== JPT1 Jupiter microtubule associated homolog 1, Homo sapiens (entries 1 to 246 of 986) ==

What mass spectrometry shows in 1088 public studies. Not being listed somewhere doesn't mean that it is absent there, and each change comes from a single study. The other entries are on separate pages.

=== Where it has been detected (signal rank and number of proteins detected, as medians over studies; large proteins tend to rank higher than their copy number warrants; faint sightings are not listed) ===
* telencephalic organoids	rank 54 of 5900 (1 study)
* neurons	rank 54 of 5800 (1 study)
* double-positive cells	rank 57 of 5800 (1 study)
* MFM223 and MDA-MB-231 cells	rank 160 of 6900 (1 study)
* bronchial epithelial cells (Homo sapiens with Severe acute respiratory syndrome-related coronavirus)	rank 140 of 5400 (1 study)
* bronchial epithelial cells (Homo sapiens with Severe acute respiratory syndrome coronavirus 2)	rank 140 of 5400 (1 study)
* iPSC-derived midbrain dopaminergic neurons	rank 200 of 6800 (2 studies)
* PANC-1 and stellate cell co-culture	rank 120 of 2200 (1 study)
* blastocyst	rank 200 of 5800 (1 study)
* SK-N-BE(2)-C cells	rank 200 of 4700 (1 study)
* monocyte-derived mature dendritic cells (Homo sapiens with Human alphaherpesvirus 1)	rank 200 of 3900 (1 study)
* A1847 cells	rank 220 of 4400 (1 study)
* mature monocyte-derived dendritic cells (Homo sapiens with human herpesvirus 1)	rank 210 of 3800 (1 study)
* QBI-293 cells	rank 290 of 7000 (1 study)
* monocyte-derived mature dendritic cells (Homo sapiens with Human alphaherpesvirus 2)	rank 220 of 3900 (1 study)
* A549-ACE2 cells (Homo sapiens with Severe acute respiratory syndrome-related coronavirus)	rank 280 of 5700 (1 study)
* IMR-32 cells	rank 210 of 3200 (1 study)
* mature monocyte-derived dendritic cells (Homo sapiens with human herpesvirus 2)	rank 240 of 3800 (1 study)
* OVCAR-3 cells	rank 330 of 7300 (3 studies, 140 to 3800)
* HGEK-16 gingival keratinocytes	rank 220 of 3100 (1 study)
* monocyte-derived mature dendritic cells	rank 240 of 3900 (1 study)
* NLF cells	rank 240 of 3600 (1 study)
* MCF7-TR cells	rank 140 of 1300 (1 study)
* HGEK-16 gingival keratinocytes (Homo sapiens with Aggregatibacter aphrophilus)	rank 230 of 3300 (1 study)
* lymphoma cell lines	rank 400 of 9100 (1 study)
* colon cancer cells	rank 330 of 6100 (1 study)
* HEK293A cells	rank 290 of 4400 (1 study)
* OPM-2 cells	rank 410 of 8100 (1 study)
* Panc-1 cells	rank 350 of 5600 (8 studies, middle half 240 to 760)
* pluripotent stem cell-derived neurons	rank 300 of 4100 (1 study)
* SiHa cells (Homo sapiens with Human papillomavirus type 16)	rank 300 of 3900 (1 study)
* NBL-S cells	rank 300 of 3900 (1 study)
* cortical neurons	rank 220 of 2200 (1 study)
* T24 cells	rank 370 of 5700 (3 studies, 210 to 1200)
* HGEK-16 gingival keratinocytes (Homo sapiens with Aggregatibacter aphrophilus with Aggregatibacter actinomycetemcomitans)	rank 280 of 3300 (1 study)
* ERα-CALUX cells	rank 350 of 4700 (1 study)
* HUVEC-CS cells	rank 390 of 5900 (1 study)
* subplate	rank 150 of 830 (1 study)
* HEK293 Flp-In cells	rank 490 of 8400 (1 study)
* LP-1 cells	rank 490 of 8100 (1 study)
* dorsal subventricular zone	rank 160 of 770 (1 study)
* frontal lobe	rank 300 of 3000 (1 study)
* NT2 cells	rank 440 of 6100 (2 studies, 74 to 810)
* LM3 cells	rank 430 of 5300 (1 study)
* prostate cancer cells	rank 500 of 7100 (3 studies, 330 to 1900)
* SK-N-BE(2) cells	rank 480 of 6600 (2 studies, 390 to 560)
* SW1990 cells	rank 510 of 7000 (1 study)
* imBMEP-A cells	rank 370 of 3500 (1 study)
* jejunal enteroids	rank 510 of 6700 (1 study)
* HPDE cells	rank 320 of 2500 (1 study)
* SK-MEL-239 cells	rank 430 of 4700 (1 study)
* kidney endothelial cells	rank 580 of 8500 (1 study)
* bronchial epithelial cells	rank 390 of 3600 (2 studies, 160 to 620)
* SKOV3-IP1 cells	rank 510 of 6300 (1 study)
* HD-MB03 cells	rank 420 of 4300 (2 studies, 210 to 640)
* Flp-In 293 cells	rank 570 of 7700 (1 study)
* HGEK-16 gingival keratinocytes (Homo sapiens with Aggregatibacter actinomycetemcomitans)	rank 380 of 3300 (1 study)
* dental pulp stem cells	rank 430 of 4400 (1 study)
* striatum	rank 190 of 840 (1 study)
* HMC3 cells	rank 590 of 8100 (2 studies, 360 to 820)
* lung endothelial cells	rank 610 of 8500 (1 study)
* induced neurons	rank 510 of 5900 (5 studies, 72 to 1300)
* BeWo b30 cells	rank 420 of 4000 (1 study)
* brain endothelial cells	rank 620 of 8500 (1 study)
* tumor interstitial fluid	rank 320 of 2200 (1 study)
* alveolar type 2 epithelial cells	rank 340 of 2600 (1 study)
* iPSC-derived cardiomyocyte differentiation culture	rank 440 of 4400 (1 study)
* melanoma tumor	rank 360 of 2700 (1 study)
* mature monocyte-derived dendritic cells	rank 420 of 3800 (1 study)
* OE33 cells	rank 470 of 4600 (2 studies, 190 to 750)
* H1975 cells	rank 380 of 3000 (1 study)
* Caki-1 cells	rank 340 of 2300 (2 studies, 240 to 440)
* SK-BR-3 cells	rank 520 of 5600 (3 studies, 420 to 3600)
* EA.hy926 cells	rank 620 of 7900 (2 studies, 550 to 700)
* SU-DIPGXIII cells	rank 360 of 2600 (1 study)
* OVCAR-8 cells	rank 560 of 6000 (3 studies, 310 to 1200)
* SUP-T1 cells	rank 380 of 2700 (2 studies, 230 to 520)
* intestine	rank 340 of 2200 (1 study)
* SK-N-BE(2) cells (Homo sapiens with Human alphaherpesvirus 3)	rank 550 of 5600 (1 study)
* EGI-1 cells	rank 570 of 5800 (1 study)
* neural progenitor cells	rank 580 of 5700 (5 studies, 81 to 2500)
* cardiac endothelial cells	rank 700 of 8400 (1 study)
* A2780 cells	rank 610 of 6100 (4 studies, 410 to 1700)
* BLM cells	rank 690 of 7700 (1 study)
* midbrain organoids	rank 390 of 2500 (1 study)
* iPSC-derived dopaminergic neurons	rank 740 of 8800 (1 study)
* trophectoderm-like cells	rank 740 of 8600 (1 study)
* AGS cells	rank 580 of 5300 (3 studies, 190 to 830)
* myotubes	rank 370 of 2100 (1 study)
* VL-17A cells	rank 630 of 6100 (1 study)
* SK-MEL-147 cells	rank 730 of 8000 (1 study)
* MAST109 cells	rank 760 of 8700 (1 study)
* PC-3 cells	rank 680 of 6600 (8 studies, middle half 550 to 940)
* 786-O cells	rank 390 of 2200 (1 study)
* OCI-AML3 cells	rank 550 of 4300 (3 studies, 190 to 1400)
* HMy2.C1R cells	rank 750 of 7700 (1 study)
* HCT116 cells	rank 600 of 4900 (33 studies, middle half 390 to 1200)
* cerebellar cortex	rank 240 of 790 (1 study)
* HPAF-II cells	rank 450 of 2700 (3 studies, 370 to 980)
* brain microvascular endothelial cells	rank 610 of 4900 (5 studies, 330 to 720)
* medial ganglionic eminence	rank 240 of 760 (1 study)
* Ewing sarcoma cells	rank 750 of 7300 (1 study)
* H9 embryonic stem cells	rank 590 of 4600 (1 study)
* HSB-2 cells	rank 510 of 3300 (1 study)
* neural stem cell spheroids	rank 460 of 2600 (1 study)
* N/TERT keratinocytes	rank 620 of 4700 (1 study)
* CD4+ T cells	rank 650 of 5300 (2 studies, 460 to 840)
* differentiated SH-SY5Y cells	rank 330 of 1300 (1 study)
* OV81.2 cells	rank 770 of 7200 (1 study)
* GSC456 glioblastoma stem cells	rank 760 of 7000 (1 study)
* LNCaP AI cells	rank 750 of 6700 (1 study)
* lateral ganglionic eminence	rank 260 of 770 (1 study)
* ACHN cells	rank 540 of 3400 (1 study)
* HT-29 cells	rank 810 of 7500 (5 studies, 480 to 3900)
* cerebellar white matter	rank 280 of 890 (1 study)
* blood outgrowth endothelial cells	rank 870 of 8300 (1 study)
* mammary xenograft tumor (Homo sapiens with Mus musculus)	rank 860 of 8100 (1 study)
* BE(2)-C cells	rank 710 of 5400 (2 studies, 340 to 1100)
* head and neck squamous cell carcinoma tumor	rank 930 of 9200 (1 study)
* MOLT-16 cells	rank 560 of 3400 (1 study)
* Jurkat cells	rank 750 of 5900 (18 studies, middle half 460 to 1000)
* H1688 cells	rank 450 of 2200 (1 study)
* neural stem cells	rank 890 of 8400 (2 studies, 680 to 1100)
* liver endothelial cells	rank 900 of 8400 (1 study)
* DLD-1 cells	rank 610 of 3800 (7 studies, 450 to 1000)
* SH-SY5Y cells	rank 860 of 7500 (13 studies, middle half 390 to 1800)
* MCF10A cells	rank 670 of 4500 (10 studies, middle half 480 to 1900)
* Caki-2 cells	rank 460 of 2100 (2 studies, 370 to 540)
* SIG-M5 cells	rank 780 of 5800 (1 study)
* Huh7 xenograft tumor (Homo sapiens with Mus musculus)	rank 680 of 4400 (1 study)
* A549 cells	rank 810 of 6200 (28 studies, middle half 570 to 1500)
* endothelial colony forming cells	rank 940 of 8300 (1 study)
* NCI-H1975 cells	rank 920 of 7900 (1 study)
* CCRF-CEM cells	rank 620 of 3600 (1 study)
* KG-1a cells	rank 800 of 6000 (1 study)
* BT-474 cells	rank 810 of 6100 (3 studies, 720 to 3600)
* RCC4 cells	rank 830 of 6300 (1 study)
* Mast97 cells	rank 970 of 8700 (1 study)
* colon organoids	rank 730 of 4800 (2 studies, 310 to 1200)
* GAMG cells	rank 880 of 7000 (2 studies, 470 to 1300)
* NUGC cells	rank 500 of 2200 (1 study)
* HaCaT cells	rank 530 of 2500 (9 studies, middle half 410 to 1100)
* astrocytes	rank 600 of 3200 (2 studies, 390 to 810)
* A375R cells	rank 800 of 5600 (1 study)
* AC16 cells	rank 860 of 6500 (2 studies, 620 to 1100)
* MD55A3 cells	rank 940 of 7700 (1 study)
* neuroblastoma cells	rank 430 of 1600 (3 studies, 100 to 530)
* Kasumi-1 cells	rank 730 of 4500 (3 studies, 640 to 1100)
* HUVEC	rank 870 of 6300 (6 studies, 340 to 1600)
* MOLM-13 cells	rank 760 of 4800 (4 studies, 430 to 1500)
* Huh7 cells	rank 920 of 7000 (10 studies, middle half 760 to 1500)
* MIA PaCa-2 cells	rank 790 of 5200 (12 studies, middle half 540 to 1200)
* 2-cell embryo	rank 870 of 6100 (1 study)
* PEER cells	rank 650 of 3400 (1 study)
* U2OS cells	rank 830 of 5400 (17 studies, middle half 520 to 1700)
* keratinocytes	rank 720 of 4100 (4 studies, 370 to 1900)
* diffuse intrinsic pontine glioma cells	rank 570 of 2600 (1 study)
* HEK293 cells	rank 870 of 6000 (44 studies, middle half 570 to 1200)
* H1299 cells	rank 960 of 7300 (3 studies, 670 to 990)
* SW480 cells	rank 940 of 6900 (7 studies, 680 to 2700)
* SD-1 cells	rank 860 of 5700 (1 study)
* H460 cells	rank 780 of 4800 (2 studies, 510 to 1100)
* ALL-SIL cells	rank 650 of 3300 (1 study)
* bone marrow mesenchymal progenitor cells	rank 670 of 3500 (1 study)
* COR-L24 cells	rank 1100 of 8500 (1 study)
* LPS141 cells	rank 940 of 6600 (1 study)
* BJ-5ta cells	rank 930 of 6400 (1 study)
* induced pluripotent stem cells	rank 990 of 7200 (19 studies, middle half 610 to 2300)
* naive pluripotent stem cells	rank 760 of 4300 (1 study)
* lentoid bodies	rank 1100 of 8700 (1 study)
* JJN-3 cells	rank 1100 of 8400 (1 study)
* colon goblet cells	rank 960 of 6800 (1 study)
* HEK293T cells	rank 850 of 5300 (42 studies, middle half 640 to 1200)
* T47D cells	rank 880 of 5600 (5 studies, 130 to 2800)
* QH cells	rank 710 of 3500 (1 study)
* menstrual blood-derived mesenchymal stem cells	rank 430 of 1300 (1 study)
* RPTEC/TERT1 cells	rank 700 of 3300 (2 studies, 510 to 880)
* LOUCY cells	rank 730 of 3600 (1 study)
* WPMY-1 cells	rank 670 of 3100 (1 study)
* spinal cord	rank 350 of 820 (1 study)
* MelJuSo cells	rank 860 of 5000 (2 studies, 390 to 1300)
* ECRF24 cells	rank 700 of 3300 (1 study)
* stem cell-derived islets	rank 840 of 4700 (1 study)
* jejunal enterocytes	rank 960 of 6200 (1 study)
* motor cortex	rank 680 of 3000 (1 study)
* PL45 cells	rank 610 of 2500 (1 study)
* SW620 cells	rank 990 of 6500 (5 studies, 520 to 2800)
* intestinal organoid monolayers (Homo sapiens with microbial community)	rank 980 of 6300 (1 study)
* HAP1 cells	rank 1000 of 6700 (10 studies, middle half 580 to 1500)
* KCNR cells	rank 1200 of 8700 (1 study)
* JSQ-3 cells	rank 710 of 3300 (1 study)
* A431/CCKBR cells	rank 740 of 3500 (1 study)
* activated CD4+ T cells	rank 730 of 3400 (1 study)
* bronchoalveolar lavage fluid	rank 470 of 1400 (2 studies, 360 to 590)
* LS174T cells	rank 740 of 3500 (1 study)
* RKO cells	rank 960 of 5900 (7 studies, 460 to 4200)
* hematopoietic stem cells	rank 740 of 3500 (1 study)
* MM6 cells	rank 970 of 5900 (1 study)
* A549 cells (Homo sapiens with Severe acute respiratory syndrome coronavirus 2)	rank 810 of 4100 (4 studies, 430 to 1000)
* SW48 cells	rank 740 of 3400 (1 study)
* HEL cells	rank 940 of 5500 (1 study)
* HBEC3-KT cells	rank 870 of 4600 (1 study)
* germinal vesicle oocytes	rank 990 of 6000 (1 study)
* RMG-1 cells	rank 640 of 2500 (1 study)
* Mono-Mac-6 cells	rank 990 of 6000 (1 study)
* SET-2 cells	rank 990 of 5900 (1 study)
* MCF-7 cells	rank 880 of 4600 (32 studies, middle half 590 to 1400)
* LS180 cells	rank 1400 of 11000 (1 study)
* HEK293T cells (Homo sapiens with Severe acute respiratory syndrome coronavirus 2)	rank 950 of 5200 (1 study)
* NT2-D1 cells	rank 910 of 4800 (1 study)
* P12-ICHIKAWA cells	rank 760 of 3300 (1 study)
* cholangiocytes	rank 1100 of 7500 (1 study)
* RPE1 cells	rank 730 of 3000 (3 studies, 710 to 1100)
* HPB-ALL cells	rank 760 of 3200 (1 study)
* MO3.13 cells	rank 510 of 1400 (2 studies, 310 to 700)
* amniotic fluid cells	rank 690 of 2700 (1 study)
* umbilical vein endothelial cells	rank 860 of 4100 (6 studies, 270 to 1200)
* WM-266-4 cells	rank 660 of 2500 (1 study)
* regulatory T cells	rank 750 of 3100 (1 study)
* HK-2 cells	rank 920 of 4600 (2 studies, 280 to 1600)
* NCI-H2030 cells	rank 1000 of 5600 (2 studies, 740 to 1300)
* VCaP cells	rank 1100 of 6300 (2 studies, 950 to 1200)
* hTERT RPE-1 cells	rank 1100 of 7100 (3 studies, 220 to 3000)
* KARPAS-45 cells	rank 780 of 3400 (1 study)
* C-33 A cells	rank 500 of 1400 (1 study)
* iPSC-derived myoblasts	rank 1000 of 5700 (1 study)
* BT40 cells	rank 930 of 4600 (1 study)
* MV4-11 cells	rank 1100 of 6300 (6 studies, 550 to 1400)
* ABC-1 cells	rank 790 of 3300 (1 study)
* T cells	rank 880 of 4100 (4 studies, 430 to 2400)
* LUHMES cells	rank 950 of 4700 (2 studies, 910 to 980)
* K562 cells	rank 1100 of 6100 (20 studies, middle half 660 to 1700)
* buccal epithelial cells	rank 290 of 440 (1 study)
* KG-1 cells	rank 1100 of 6000 (1 study)
* LNCaP cells	rank 970 of 4900 (6 studies, 140 to 3200)
* dermal fibroblasts	rank 1000 of 5000 (5 studies, 630 to 2200)
* skin organoid epidermis	rank 1200 of 7100 (1 study)
* aortic endothelial cells	rank 1100 of 6100 (2 studies, 680 to 1500)
* OCI-AML5 cells	rank 1100 of 5900 (1 study)
* MEG-01 cells	rank 1200 of 7300 (2 studies, 1100 to 1400)
* EBC-1 cells	rank 1000 of 5000 (2 studies, 830 to 1200)
* brainstem organoids	rank 780 of 3000 (1 study)
* fibroblasts (Homo sapiens with Murine respirovirus)	rank 1200 of 7300 (1 study)
* Ramos cells	rank 950 of 4500 (5 studies, 480 to 1600)
* aortic smooth muscle cells	rank 1000 of 5300 (1 study)
* UT-7 cells	rank 1100 of 5900 (1 study)